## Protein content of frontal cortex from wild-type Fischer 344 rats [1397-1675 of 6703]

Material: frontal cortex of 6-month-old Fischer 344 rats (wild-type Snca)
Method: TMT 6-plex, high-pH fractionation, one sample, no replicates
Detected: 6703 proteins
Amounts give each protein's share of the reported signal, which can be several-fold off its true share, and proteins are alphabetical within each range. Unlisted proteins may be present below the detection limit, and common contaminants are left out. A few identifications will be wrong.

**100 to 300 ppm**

| gene | name |
| --- | --- |
| Abca1 | ATP binding cassette subfamily A member 1 |
| Abcb7 | Iron-sulfur clusters transporter ABCB7, mitochondrial |
| Acan | Aggrecan core protein |
| Acsf3 | Acyl-CoA synthetase family member 3 |
| Acss1 | Acetyl-coenzyme A synthetase |
| Actr10 | Actin-related protein 10 |
| Acyp1 | Acylphosphatase |
| Acyp2 | Acylphosphatase-2 |
| Agap3 | ArfGAP with GTPase domain, ankyrin repeat and PH domain 3 |
| Agk | Acylglycerol kinase, mitochondrial |
| Agrn | Agrin |
| Ahsg | Alpha-2-HS-glycoprotein |
| Aifm1 | Apoptosis-inducing factor 1, mitochondrial |
| Aimp1 | Aminoacyl tRNA synthetase complex-interacting multifunctional protein 1 |
| Aimp2 | Aminoacyl tRNA synthase complex-interacting multifunctional protein 2 |
| Aip | AH receptor-interacting protein |
| Akap2 | A-kinase anchor protein 2 |
| Aldh1b1 | Aldehyde dehydrogenase X, mitochondrial |
| Aldh3a2 | Aldehyde dehydrogenase family 3 member A2 |
| Ankfy1 | Rabankyrin-5 |
| Anxa2 | Annexin A2 |
| Apeh | Acylamino-acid-releasing enzyme |
| Appl2 | DCC-interacting protein 13-beta |
| Aqp4 | Aquaporin-4 |
| Arf1/Arf3 | ADP-ribosylation factor 1 |
| Arhgap26 | Rho GTPase-activating protein 26 |
| Arhgap44 | Rho GTPase-activating protein 44 |
| Arhgef11 | Rho guanine nucleotide exchange factor 11 |
| Arhgef12 | Rho guanine nucleotide exchange factor 12 |
| Arl8b | ADP-ribosylation factor-like protein 8B |
| Armc1 | Armadillo repeat-containing protein 1 |
| Ass1 | Argininosuccinate synthase |
| Atg7 | Ubiquitin-like modifier-activating enzyme ATG7 |
| Atp13a1 | Endoplasmic reticulum transmembrane helix translocase |
| Atp1b3 | Sodium/potassium-transporting ATPase subunit beta-3 |
| Atp6v1d | V-type proton ATPase subunit D |
| Atp6v1g2 | V-type proton ATPase subunit G |
| Atxn10 | Ataxin-10 |
| Bag6 | Large proline-rich protein BAG6 |
| Bckdhb | 2-oxoisovalerate dehydrogenase subunit beta, mitochondrial |
| Bcs1l |  |
| Bdh1 | D-beta-hydroxybutyrate dehydrogenase, mitochondrial |
| Blvra | Biliverdin reductase A |
| Calb1 | Calbindin |
| Camk1d | calcium/calmodulin-dependent protein kinase |
| Capn5 | Calpain-5 |
| Carm1 | Histone-arginine methyltransferase CARM1 |
| Cat | Catalase |
| Cbs | Cystathionine beta-synthase |
| Ccar2 | Cell cycle and apoptosis regulator 2 |
| Cdc37 | Hsp90 co-chaperone Cdc37 |
| Cdh13 | Cadherin-13 |
| Cdh2 | Cadherin-2 |
| Cdk18 | Cyclin-dependent kinase 18 |
| Cep170 | Centrosomal protein of 170 kDa |
| Cfh |  |
| Cfl2 | Cofilin 2 |
| Chchd3 | Coiled-coil-helix-coiled-coil-helix domain containing 3 |
| Chordc1 | Cysteine and histidine-rich domain-containing protein 1 |
| Cmas | N-acylneuraminate cytidylyltransferase |
| Cmpk1 | UMP-CMP kinase |
| Cmpk2 | UMP-CMP kinase 2, mitochondrial |
| Coasy | Bifunctional coenzyme A synthase |
| Comtd1 | Catechol-O-methyltransferase domain containing 1 |
| Copb2 | Coatomer subunit beta' |
| Copg2 | Coatomer subunit gamma-2 |
| Cops5 | COP9 signalosome complex subunit 5 |
| Cst3 | Cystatin-C |
| Ctps2 | CTP synthase 2 |
| Cul4a | Cullin-4A |
| Cyld | Ubiquitin carboxyl-terminal hydrolase CYLD |
| Dagla | Diacylglycerol lipase-alpha |
| Dctn3 | Dynactin 3-like 1 |
| Ddx19b | RNA helicase |
| Diaph1 | Protein diaphanous homolog 1 |
| Dnaja3 | DnaJ homolog subfamily A member 3, mitochondrial |
| Dnaja4 | DnaJ (Hsp40) homolog, subfamily A, member 4 |
| Dnajb4 | DnaJ heat shock protein family (Hsp40) member B4 |
| Dnajc10 | DnaJ homolog subfamily C member 10 |
| Dnajc5 | DnaJ homolog subfamily C member 5 |
| Dnal1 | Dynein axonemal light chain 1 |
| Echdc1 | Ethylmalonyl-CoA decarboxylase |
| Eif3c | Eukaryotic translation initiation factor 3 subunit C |
| Eif4b | Eukaryotic translation initiation factor 4B |
| Eif4h | Eukaryotic translation initiation factor 4H |
| Elfn2 | Extracellular leucine-rich repeat and fibronectin type III domain containing 2 |
| Emc1 | ER membrane protein complex subunit 1 |
| Enah | Protein enabled homolog |
| Epha5 | Ephrin type-A receptor 5 |
| Erh | Enhancer of rudimentary homolog |
| Erlec1 | Endoplasmic reticulum lectin |
| Erlin2 | Erlin-2 |
| Etfb | Electron transfer flavoprotein subunit beta |
| Fbxo41 | F-box protein 41 |
| Fhl1 | Four and a half LIM domains protein 1 |
| Fmr1 | Fragile X messenger ribonucleoprotein 1 |
| Fn1 | Fibronectin |
| Fsd1l | Fibronectin type III and SPRY domain containing 1-like |
| G2 | RIKEN cDNA D430041D05 gene like |
| Gabrg2 | Gamma-aminobutyric acid receptor subunit gamma-2 |
| Gmps | GMP synthase [glutamine-hydrolyzing] |
| Gna13 | Guanine nucleotide-binding protein subunit alpha-13 |
| Gnai1 | Guanine nucleotide-binding protein G(i) subunit alpha-1 |
| Gnaq | Guanine nucleotide-binding protein G(q) subunit alpha |
| Gnl1 | Guanine nucleotide-binding protein-like 1 |
| Gpm6b | Neuronal membrane glycoprotein M6-b |
| Gps1 | COP9 signalosome complex subunit 1 |
| Grin2a | Glutamate receptor ionotropic, NMDA 2A |
| Grip1 | Glutamate receptor-interacting protein 1 |
| Grm1 | Metabotropic glutamate receptor 1 |
| Grm7 | Metabotropic glutamate receptor 7 |
| Gucy1a1 | Guanylate cyclase soluble subunit alpha-1 |
| Gucy1a2 | Guanylate cyclase soluble subunit alpha-2 |
| H1f2 | H1.2 linker histone, cluster member |
| Hacd3 | Very-long-chain (3R)-3-hydroxyacyl-CoA dehydratase |
| Hadh | Hydroxyacyl-coenzyme A dehydrogenase, mitochondrial |
| Hapln4 | Hyaluronan and proteoglycan link protein 4 |
| Hbb-b1 | Beta-glo |
| Hdac2 | Histone deacetylase |
| Hdgf | Hepatoma-derived growth factor |
| Hebp1 | Heme-binding protein 1 |
| Hexb | Beta-hexosaminidase subunit beta |
| Hint1 | Adenosine 5'-monophosphoramidase HINT1 |
| Hspa12b | Heat shock protein family A (Hsp70) member 12B |
| Hspa1b/Hspa1a | Heat shock 70 kDa protein 1B |
| Hspa2 | Heat shock-related 70 kDa protein 2 |
| Iah1 | Isoamyl acetate-hydrolyzing esterase 1 homolog |
| Impdh2 | Inosine-5'-monophosphate dehydrogenase 2 |
| Iqgap2 | IQ motif containing GTPase activating protein 2 |
| Itih4 | Inter-alpha-inhibitor H4 heavy chain |
| Kbtbd11 | Kelch repeat and BTB domain containing 11 |
| Kcnma1 | Calcium-activated potassium channel subunit alpha-1 |
| Kidins220 | Kinase D-interacting substrate of 220 kDa |
| Kyat3 | Kynurenine--oxoglutarate transaminase 3 |
| Limch1 | LIM and calponin homology domains 1 |
| Lingo1 | Lingo1 protein |
| LOC102554591 |  |
| Lrrc40 | Leucine rich repeat containing 40 |
| Lrrc47 | Leucine rich repeat containing 47 |
| Lxn | Latexin |
| Magi2 | Membrane-associated guanylate kinase, WW and PDZ domain-containing protein 2 |
| Map7d1 | MAP7 domain containing 1 |
| Mapk3 | Mitogen-activated protein kinase 3 |
| Mat2a | S-adenosylmethionine synthase isoform type-2 |
| Mecr | Enoyl-[acyl-carrier-protein] reductase, mitochondrial |
| Mfn2 | Mitofusin-2 |
| Mpc2 | Mitochondrial pyruvate carrier 2 |
| Mt-nd5 | NADH-ubiquinone oxidoreductase chain 5 |
| Mtch1 | Mitochondrial carrier homolog 1 |
| Myh14 | Myosin heavy chain 14 |
| Nae1 | NEDD8-activating enzyme E1 regulatory subunit |
| Naxe | NAD(P)H-hydrate epimerase |
| Nck2 | Cytoplasmic protein |
| Ncs1 | Neuronal calcium sensor 1 |
| Ndufa7 | NADH dehydrogenase [ubiquinone] 1 alpha subcomplex subunit 7 |
| Ndufa8 | NADH dehydrogenase [ubiquinone] 1 alpha subcomplex subunit 8 |
| Ndufb4 | NADH dehydrogenase [ubiquinone] 1 beta subcomplex subunit 4 |
| Nsfl1c | NSFL1 cofactor p47 |
| Nt5c3a | 5-nucleotidase |
| Numbl | Numb-like protein |
| Nup37 | Nucleoporin Nup37 |
| Oat | Ornithine aminotransferase, mitochondrial |
| Osbpl6 | Oxysterol-binding protein |
| Pank4 | 4'-phosphopantetheine phosphatase |
| Pbdc1 | Polysaccharide biosynthesis domain containing 1 |
| Pcdh9 | Protocadherin 9 |
| Pdk1 | [Pyruvate dehydrogenase (acetyl-transferring)] kinase isozyme 1, mitochondrial |
| Pdxp | Chronophin |
| Pfas | Phosphoribosylformylglycinamidine synthase |
| Pik3c3 | Phosphatidylinositol 3-kinase catalytic subunit type 3 |
| Pitpnm1 | Membrane-associated phosphatidylinositol transfer protein 1 |
| Plcl2 | Phosphoinositide phospholipase C |
| Plcxd3 | Phosphatidylinositol-specific phospholipase C, X domain containing 3 |
| Plpp3 | Phospholipid phosphatase 3 |
| Plxnb1 | Plexin-B1 |
| Pnpt1 | Polyribonucleotide nucleotidyltransferase 1, mitochondrial |
| Ppa2 | inorganic diphosphatase |
| Ppif | Peptidyl-prolyl cis-trans isomerase F, mitochondrial |
| Ppp1r9b | Neurabin-2 |
| Prex1 | Phosphatidylinositol-3,4,5-trisphosphate-dependent Rac exchange factor 1 |
| Prkar1a | cAMP-dependent protein kinase type I-alpha regulatory subunit |
| Prrt3 | Proline-rich transmembrane protein 3 |
| Prxl2a | Peroxiredoxin-like 2A |
| Psip1 | PC4 and SFRS1-interacting protein |
| Psma2 | Proteasome subunit alpha type-2 |
| Psma7 | Proteasome subunit alpha type-7 |
| Psmc4 | 26S proteasome regulatory subunit 6B |
| Psmd7 | Proteasome 26S subunit, non-ATPase 7 |
| Ptpn23 | Tyrosine-protein phosphatase non-receptor type 23 |
| Rab18 | Ras-related protein Rab-18 |
| Rab24 | RAB24, member RAS oncogene family |
| Rapgef4 | Rap guanine nucleotide exchange factor 4 |
| Rbbp7 | Histone-binding protein RBBP7 |
| Rdx | Radixin |
| Reep5 | Receptor expression-enhancing protein 5 |
| Rgs6 | Regulator of G-protein signaling 6 |
| Rhot1 | Mitochondrial Rho GTPase |
| Rmdn1 | Regulator of microtubule dynamics protein 1 |
| Rnmt | mRNA cap guanine-N(7) methyltransferase |
| Rpl13a | Large ribosomal subunit protein uL13 |
| Rpl14 | Large ribosomal subunit protein eL14 |
| Rpl15 | Large ribosomal subunit protein eL15 |
| Rpl18a | Large ribosomal subunit protein eL20 |
| Rpl23 | Large ribosomal subunit protein uL14 |
| Rpl23a | Large ribosomal subunit protein uL23 |
| Rpl26 | Large ribosomal subunit protein uL24 |
| Rpl27 | Large ribosomal subunit protein eL27 |
| Rpl27a | Large ribosomal subunit protein uL15 |
| Rpl30 | Large ribosomal subunit protein eL30 |
| Rpl35 | Large ribosomal subunit protein uL29 |
| Rpl35a | Large ribosomal subunit protein eL33 |
| Rpl8 | Large ribosomal subunit protein uL2 |
| Rps10 | Small ribosomal subunit protein eS10 |
| S100a13 |  |
| Safb | Scaffold attachment factor B1 |
| Sema7a | Semaphorin-7A |
| Serpina3k | Serine protease inhibitor A3K |
| Serpina3l | Serine protease inhibitor A3L |
| Serpine2 | Glia-derived nexin |
| Sh3gl1 | Endophilin-A2 |
| Shmt2 | Serine hydroxymethyltransferase |
| Slc25a51 | Mitochondrial nicotinamide adenine dinucleotide transporter SLC25A51 |
| Slmap | Sarcolemmal membrane-associated protein |
| Smpd3 | Sphingomyelin phosphodiesterase 3 |
| Snx1 | Sorting nexin-1 |
| Snx3 | Sorting nexin-3 |
| Snx4 | Sorting nexin 4 |
| Sord | Sorbitol dehydrogenase |
| Spg7 | Mitochondrial inner membrane m-AAA protease component paraplegin |
| Srp72 | Signal recognition particle subunit SRP72 |
| Strip1 | Striatin-interacting protein 1 |
| Strn3 | Striatin-3 |
| Stx12 | Syntaxin-12 |
| Stx7 | Syntaxin-7 |
| Stxbp3 | Syntaxin binding protein 3 |
| Sugp2 | SURP and G patch domain containing 2 |
| Syt3 | Synaptotagmin-3 |
| Taok1 | Serine/threonine-protein kinase TAO1 |
| Tardbp |  |
| Tars2 | Threonine--tRNA ligase, mitochondrial |
| Tbl2 |  |
| Tecr | Very-long-chain enoyl-CoA reductase |
| Thumpd1 | THUMP domain-containing protein 1 |
| Timm44 | Mitochondrial import inner membrane translocase subunit TIM44 |
| Tiprl | TIP41-like protein |
| Tjp2 | Tight junction protein 2 |
| Tmod1 | Tropomodulin-1 |
| Tmx3 | Protein disulfide-isomerase TMX3 |
| Tnik | non-specific serine/threonine protein kinase |
| Tnks1bp1 | Tankyrase 1 binding protein 1 |
| Tollip | Toll-interacting protein |
| Tomm34 | Mitochondrial import receptor subunit TOM34 |
| Tra2b | Transformer-2 protein homolog beta |
| Trappc4 | Trafficking protein particle complex subunit 4 |
| Trappc6b | Trafficking protein particle complex subunit 6B |
| Trappc8 | Trafficking protein particle complex subunit 8 |
| Trim3 | Tripartite motif-containing protein 3 |
| Trnt1 | CCA tRNA nucleotidyltransferase 1, mitochondrial |
| Tsg101 | Tumor susceptibility gene 101 protein |
| Tuba8 | Tubulin alpha-8 chain |
| Ube2l3 |  |
| Ube2v1 | Ubiquitin conjugating enzyme E2 V1 |
| Ube4a | Ubiquitin conjugation factor E4 A |
| Usp8 | Ubiquitin carboxyl-terminal hydrolase |
| Uvrag | UV radiation resistance associated |
| Vamp2/Vamp3 | Vesicle-associated membrane protein 2 |
| Vapb | Vesicle-associated membrane protein-associated protein B |
| Vcam1 | Vascular cell adhesion protein 1 |
| Vipas39 | Spermatogenesis-defective protein 39 homolog |
| Vps29 | Vacuolar protein sorting-associated protein 29 |
| Vps33a | Vacuolar protein sorting-associated protein 33A |
| Vps35l | VPS35 endosomal protein-sorting factor-like |
| Vps52 | Vacuolar protein sorting-associated protein 52 homolog |
| Vta1 | Vesicle trafficking 1 |
| Wasl | Actin nucleation-promoting factor WASL |
| Wdr11 | WD repeat domain 11 |
| Wdr17 | WD repeat domain 17 |
| Ykt6 | Synaptobrevin homolog YKT6 |
| Zer1 | Protein zer-1 homolog |